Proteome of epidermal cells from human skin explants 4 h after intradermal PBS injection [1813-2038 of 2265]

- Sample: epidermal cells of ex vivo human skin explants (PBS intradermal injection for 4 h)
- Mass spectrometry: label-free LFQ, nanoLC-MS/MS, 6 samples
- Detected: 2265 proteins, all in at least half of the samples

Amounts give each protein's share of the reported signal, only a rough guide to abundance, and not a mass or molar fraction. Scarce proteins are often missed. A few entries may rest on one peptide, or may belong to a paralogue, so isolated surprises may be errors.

rank,gene,accession,protein name,share (ppm)
1813,IRF3,Q14653,Interferon regulatory factor 3,16
1814,LDHB,P07195,L-lactate dehydrogenase B chain,16
1815,CTSZ,Q9UBR2,Cathepsin Z,16
1816,RBM12,Q9NTZ6,RNA-binding protein 12,16
1817,ATXN10,Q9UBB4,Ataxin-10,16
1818,HNRNPL,P14866,Heterogeneous nuclear ribonucleoprotein L,16
1819,SERPIND1,P05546,Heparin cofactor 2,16
1820,KRT33B,Q14525,"Keratin, type I cuticular Ha3-II",16
1821,TF,P02787,Serotransferrin,16
1822,GPX1,P07203,Glutathione peroxidase 1,16
1823,UBE3A,Q05086,Ubiquitin-protein ligase E3A,16
1824,DNM1,Q05193,Dynamin-1,16
1825,SCO2,O43819,"Protein SCO2 homolog, mitochondrial",16
1826,APOB,P04114,Apolipoprotein B-100,16
1827,BAD,Q92934,Bcl2-associated agonist of cell death,16
1828,ANK1,P16157,Ankyrin-1,16
1829,CD276,Q5ZPR3,CD276 antigen,16
1830,MFSD10,Q14728,Major facilitator superfamily domain-containing protein 10,16
1831,PHRF1,Q9P1Y6,PHD and RING finger domain-containing protein 1,16
1832,MYO1B/MYO1A,O43795,Unconventional myosin-Ib,16
1833,MYO1G,B0I1T2,Unconventional myosin-Ig,16
1834,SEC23B,Q15437,Protein transport protein Sec23B,16
1835,SMAP2,Q8WU79,Stromal membrane-associated protein 2,16
1836,IRF6,O14896,Interferon regulatory factor 6,16
1837,FAM120B,Q96EK7,Constitutive coactivator of peroxisome proliferator-activated receptor gamma,16
1838,IL4I1,Q96RQ9,L-amino-acid oxidase,16
1839,RBPJ,Q06330,Recombining binding protein suppressor of hairless,16
1840,CD2BP2,O95400,CD2 antigen cytoplasmic tail-binding protein 2,16
1841,ALDH1B1,P30837,"Aldehyde dehydrogenase X, mitochondrial",16
1842,BCAM,P50895,Basal cell adhesion molecule,16
1843,FAM162A,Q96A26,Protein FAM162A,16
1844,TOP2B/TOP2A,Q02880,DNA topoisomerase 2-beta,16
1845,AGO3,Q9H9G7,Protein argonaute-3,16
1846,CAPRIN1,Q14444,Caprin-1,16
1847,IDUA,P35475,Alpha-L-iduronidase,16
1848,SUCLG2,Q96I99,"Succinate--CoA ligase [GDP-forming] subunit beta, mitochondrial",16
1849,COPS5,Q92905,COP9 signalosome complex subunit 5,16
1850,NIBAN1,Q9BZQ8,Protein Niban 1,16
1851,LANCL2,Q9NS86,LanC-like protein 2,16
1852,OSBPL8,Q9BZF1,Oxysterol-binding protein-related protein 8,16
1853,DGKA,P23743,Diacylglycerol kinase alpha,16
1854,PLCB3,Q01970,"1-phosphatidylinositol 4,5-bisphosphate phosphodiesterase beta-3",16
1855,TMT1A,Q9H8H3,Thiol S-methyltransferase TMT1A,16
1856,EXOC1,Q9NV70,Exocyst complex component 1,16
1857,MROH1,Q8NDA8,Maestro heat-like repeat-containing protein family member 1,16
1858,ERAP2,Q6P179,Endoplasmic reticulum aminopeptidase 2,16
1859,VTA1,Q9NP79,Vacuolar protein sorting-associated protein VTA1 homolog,16
1860,TUBB1,Q9H4B7,Tubulin beta-1 chain,16
1861,PFDN2,Q9UHV9,Prefoldin subunit 2,16
1862,METTL26,Q96S19,Methyltransferase-like 26,16
1863,TBC1D15,Q8TC07,TBC1 domain family member 15,16
1864,RDH14,Q9HBH5,Retinol dehydrogenase 14,16
1865,SCRIB,Q14160,Protein scribble homolog,16
1866,SPARC,P09486,SPARC,16
1867,RENBP,P51606,N-acylglucosamine 2-epimerase,15
1868,CEP170B,Q9Y4F5,Centrosomal protein of 170 kDa protein B,15
1869,EPS15L1,Q9UBC2,Epidermal growth factor receptor substrate 15-like 1,15
1870,IGHM,P01871,Immunoglobulin heavy constant mu,15
1871,SEC24A,O95486,Protein transport protein Sec24A,15
1872,HEXA,P06865,Beta-hexosaminidase subunit alpha,15
1873,KIF13B,Q9NQT8,Kinesin-like protein KIF13B,15
1874,ABCF2,Q9UG63,ATP-binding cassette sub-family F member 2,15
1875,SF3B1,O75533,Splicing factor 3B subunit 1,15
1876,HIP1,O00291,Huntingtin-interacting protein 1,15
1877,KRT82,Q9NSB4,"Keratin, type II cuticular Hb2",15
1878,SNX3,O60493,Sorting nexin-3,15
1879,CDIPT,O14735,CDP-diacylglycerol--inositol 3-phosphatidyltransferase,15
1880,KANK2,Q63ZY3,KN motif and ankyrin repeat domain-containing protein 2,15
1881,WASHC5,Q12768,WASH complex subunit 5,15
1882,SYMPK,Q92797,Symplekin,15
1883,BYSL,Q13895,Bystin,15
1884,SRSF11,Q05519,Serine/arginine-rich splicing factor 11,15
1885,HLA-DPB1,P04440,"HLA class II histocompatibility antigen, DP beta 1 chain",15
1886,ITGA1,P56199,Integrin alpha-1,15
1887,RTCA,O00442,RNA 3'-terminal phosphate cyclase,15
1888,PSMB4,P28070,Proteasome subunit beta type-4,15
1889,PLAT,P00750,Tissue-type plasminogen activator,15
1890,CMAS,Q8NFW8,N-acylneuraminate cytidylyltransferase,15
1891,EEF1E1,O43324,Eukaryotic translation elongation factor 1 epsilon-1,15
1892,RNASE3,P12724,Eosinophil cationic protein,15
1893,HLA-DPA1,P20036,"HLA class II histocompatibility antigen, DP alpha 1 chain",15
1894,ICAM1,P05362,Intercellular adhesion molecule 1,15
1895,KRT32,Q14532,"Keratin, type I cuticular Ha2",15
1896,KRT7,P08729,"Keratin, type II cytoskeletal 7",15
1897,DNAJC9,Q8WXX5,DnaJ homolog subfamily C member 9,15
1898,AGPS,O00116,"Alkyldihydroxyacetonephosphate synthase, peroxisomal",15
1899,QSOX1,O00391,Sulfhydryl oxidase 1,15
1900,CDC37,Q16543,Hsp90 co-chaperone Cdc37,15
1901,SBDS,Q9Y3A5,Ribosome maturation protein SBDS,15
1902,TUBG1/TUBG2,P23258,Tubulin gamma-1 chain,15
1903,FERMT1,Q9BQL6,Fermitin family homolog 1,15
1904,ARSA,P15289,Arylsulfatase A,15
1905,MGST1,P10620,Microsomal glutathione S-transferase 1,15
1906,SPTLC2,O15270,Serine palmitoyltransferase 2,15
1907,TUBGCP3,Q96CW5,Gamma-tubulin complex component 3,15
1908,SERPINB6,P35237,Serpin B6,15
1909,SERPING1,P05155,Plasma protease C1 inhibitor,15
1910,DARS2,Q6PI48,"Aspartate--tRNA ligase, mitochondrial",15
1911,SUPT6H,Q7KZ85,Transcription elongation factor SPT6,15
1912,ADGRE5/ADGRE2,P48960,Adhesion G protein-coupled receptor E5,15
1913,LAMA5,O15230,Laminin subunit alpha-5,15
1914,RASAL3,Q86YV0,RAS protein activator like-3,15
1915,FTO,Q9C0B1,Alpha-ketoglutarate-dependent dioxygenase FTO,15
1916,ACTA1,P68133,"Actin, alpha skeletal muscle",15
1917,WDR77,Q9BQA1,Methylosome protein WDR77,15
1918,CARM1,Q86X55,Histone-arginine methyltransferase CARM1,15
1919,SHMT1,P34896,"Serine hydroxymethyltransferase, cytosolic",15
1920,SYNE3,Q6ZMZ3,Nesprin-3,15
1921,GNPDA1/GNPDA2,P46926,Glucosamine-6-phosphate deaminase 1,15
1922,HYI,Q5T013,Putative hydroxypyruvate isomerase,15
1923,MYLK,Q15746,"Myosin light chain kinase, smooth muscle",15
1924,NT5E,P21589,5'-nucleotidase,15
1925,KPLCE,Q5T750,Protein KPLCE,15
1926,ADAM15,Q13444,Disintegrin and metalloproteinase domain-containing protein 15,15
1927,RETSAT,Q6NUM9,"All-trans-retinol 13,14-reductase",15
1928,BST1,Q10588,ADP-ribosyl cyclase/cyclic ADP-ribose hydrolase 2,15
1929,DCN,P07585,Decorin,15
1930,SIGLEC1,Q9BZZ2,Sialoadhesin,15
1931,NEDD4L,Q96PU5,E3 ubiquitin-protein ligase NEDD4-like,15
1932,PRX,Q9BXM0,Periaxin,15
1933,CROT,Q9UKG9,Peroxisomal carnitine O-octanoyltransferase,15
1934,PPP2R5E,Q16537,Serine/threonine-protein phosphatase 2A 56 kDa regulatory subunit epsilon isoform,15
1935,MAPK14,Q16539,Mitogen-activated protein kinase 14,15
1936,HAT1,O14929,Histone acetyltransferase type B catalytic subunit,15
1937,RELA,Q04206,Transcription factor p65,15
1938,PRPF38A,Q8NAV1,Pre-mRNA-splicing factor 38A,15
1939,SLFN5,Q08AF3,Schlafen family member 5,15
1940,CORO1A,P31146,Coronin-1A,15
1941,HSPG2,P98160,Basement membrane-specific heparan sulfate proteoglycan core protein,15
1942,VPS51,Q9UID3,Vacuolar protein sorting-associated protein 51 homolog,15
1943,CD74,P04233,HLA class II histocompatibility antigen gamma chain,15
1944,SNX6,Q9UNH7,Sorting nexin-6,15
1945,MICAL1,Q8TDZ2,[F-actin]-monooxygenase MICAL1,15
1946,USE1,Q9NZ43,Vesicle transport protein USE1,15
1947,MBOAT7,Q96N66,Membrane-bound acylglycerophosphatidylinositol O-acyltransferase MBOAT7,15
1948,AARSD1,Q9BTE6,Alanyl-tRNA editing protein Aarsd1,15
1949,TM9SF2,Q99805,Transmembrane 9 superfamily member 2,15
1950,TRIM16/TRIM16L,O95361,Tripartite motif-containing protein 16,15
1951,SLC4A1,P02730,Band 3 anion transport protein,15
1952,PMPCB,O75439,Mitochondrial-processing peptidase subunit beta,15
1953,NGFR,P08138,Tumor necrosis factor receptor superfamily member 16,14
1954,NXF1,Q9UBU9,Nuclear RNA export factor 1,14
1955,ACE,P12821,Angiotensin-converting enzyme,14
1956,FERMT2,Q96AC1,Fermitin family homolog 2,14
1957,RNF39,Q9H2S5,RING finger protein 39,14
1958,RAB27B,O00194,Ras-related protein Rab-27B,14
1959,PALLD,Q8WX93,Palladin,14
1960,RCC1,P18754,Regulator of chromosome condensation,14
1961,TAP2,Q03519,Antigen peptide transporter 2,14
1962,CD81,P60033,CD81 antigen,14
1963,ANO6,Q4KMQ2,Anoctamin-6,14
1964,DNAJC13,O75165,DnaJ homolog subfamily C member 13,14
1965,GORASP2,Q9H8Y8,Golgi reassembly-stacking protein 2,14
1966,RNMT,O43148,mRNA cap guanine-N(7) methyltransferase,14
1967,FERMT3,Q86UX7,Fermitin family homolog 3,14
1968,KRT79,Q5XKE5,"Keratin, type II cytoskeletal 79",14
1969,TRMT10C,Q7L0Y3,tRNA methyltransferase 10 homolog C,14
1970,RPA1,P27694,Replication protein A 70 kDa DNA-binding subunit,14
1971,RXRB,P28702,Retinoic acid receptor RXR-beta,14
1972,TIE1,P35590,Tyrosine-protein kinase receptor Tie-1,14
1973,CD14,P08571,Monocyte differentiation antigen CD14,14
1974,TLN2,Q9Y4G6,Talin-2,14
1975,ABHD16A,O95870,Phosphatidylserine lipase ABHD16A,14
1976,LZIC,Q8WZA0,Protein LZIC,14
1977,TTC38,Q5R3I4,Tetratricopeptide repeat protein 38,14
1978,CYP2S1,Q96SQ9,Cytochrome P450 2S1,14
1979,CRK,P46108,Adapter molecule crk,14
1980,MCAM,P43121,Cell surface glycoprotein MUC18,14
1981,IFI16/PYHIN1,Q16666,Gamma-interferon-inducible protein 16,14
1982,ECM1,Q16610,Extracellular matrix protein 1,14
1983,STAT2,P52630,Signal transducer and activator of transcription 2,14
1984,TNXB,P22105,Tenascin-X,14
1985,PALD1,Q9ULE6,Paladin,14
1986,CD1A,P06126,T-cell surface glycoprotein CD1a,14
1987,SELP,P16109,P-selectin,14
1988,GIMAP5,Q96F15,GTPase IMAP family member 5,14
1989,LASP1,Q14847,LIM and SH3 domain protein 1,14
1990,AGRN,O00468,Agrin,14
1991,SYNE1,Q8NF91,Nesprin-1,14
1992,CAMK1D,Q8IU85,Calcium/calmodulin-dependent protein kinase type 1D,14
1993,BAIAP2,Q9UQB8,BAR/IMD domain-containing adapter protein 2,14
1994,PHYKPL,Q8IUZ5,5-phosphohydroxy-L-lysine phospho-lyase,14
1995,XPO4,Q9C0E2,Exportin-4,14
1996,ELAC2,Q9BQ52,Zinc phosphodiesterase ELAC protein 2,14
1997,ATP5MG,O75964,"ATP synthase F(0) complex subunit g, mitochondrial",14
1998,SCRN1,Q12765,Secernin-1,14
1999,MYADM,Q96S97,Myeloid-associated differentiation marker,14
2000,NHERF2,Q15599,Na(+)/H(+) exchange regulatory cofactor NHE-RF2,14
2001,CD36,P16671,Platelet glycoprotein 4,14
2002,NAA20,P61599,N-alpha-acetyltransferase 20,14
2003,NDUFV2,P19404,"NADH dehydrogenase [ubiquinone] flavoprotein 2, mitochondrial",14
2004,HAX1,O00165,HCLS1-associated protein X-1,14
2005,HMOX1,P09601,Heme oxygenase 1,14
2006,FLOT2,Q14254,Flotillin-2,14
2007,MTA3,Q9BTC8,Metastasis-associated protein MTA3,14
2008,ARPC1B,O15143,Actin-related protein 2/3 complex subunit 1B,14
2009,HPCAL1/HPCA/NCALD,P37235,Hippocalcin-like protein 1,14
2010,PTPRCAP,Q14761,Protein tyrosine phosphatase receptor type C-associated protein,14
2011,KRT36/KRT38/KRT40/…,O76013,"Keratin, type I cuticular Ha6",14
2012,LAMB1,P07942,Laminin subunit beta-1,14
2013,FCGRT,P55899,IgG receptor FcRn large subunit p51,14
2014,PGM1,P36871,Phosphoglucomutase-1,14
2015,KRT35,Q92764,"Keratin, type I cuticular Ha5",14
2016,MAN2A1,Q16706,Alpha-mannosidase 2,14
2017,LACTB,P83111,"Serine beta-lactamase-like protein LACTB, mitochondrial",14
2018,FBXO3,Q9UK99,F-box only protein 3,14
2019,TRIM25,Q14258,E3 ubiquitin/ISG15 ligase TRIM25,14
2020,CES1/CES1P1,P23141,Liver carboxylesterase 1,14
2021,SUOX,P51687,"Sulfite oxidase, mitochondrial",14
2022,EFR3A,Q14156,Protein EFR3 homolog A,14
2023,PODXL,O00592,Podocalyxin,14
2024,RRP9,O43818,U3 small nucleolar RNA-interacting protein 2,14
2025,FBXO7,Q9Y3I1,F-box only protein 7,14
2026,SERPINB4,P48594,Serpin B4,14
2027,LAMC1,P11047,Laminin subunit gamma-1,14
2028,BAX,Q07812,Apoptosis regulator BAX,14
2029,GHDC,Q8N2G8,GH3 domain-containing protein,14
2030,DCTN4,Q9UJW0,Dynactin subunit 4,14
2031,FTSJ3,Q8IY81,pre-rRNA 2'-O-ribose RNA methyltransferase FTSJ3,14
2032,LBR,Q14739,Delta(14)-sterol reductase LBR,14
2033,ATG5,Q9H1Y0,Autophagy protein 5,14
2034,GLMP,Q8WWB7,Glycosylated lysosomal membrane protein,14
2035,PECAM1,P16284,Platelet endothelial cell adhesion molecule,14
2036,TBCC,Q15814,Tubulin-specific chaperone C,14
2037,ATG7,O95352,Ubiquitin-like modifier-activating enzyme ATG7,13
2038,PTGIS,Q16647,Prostacyclin synthase,13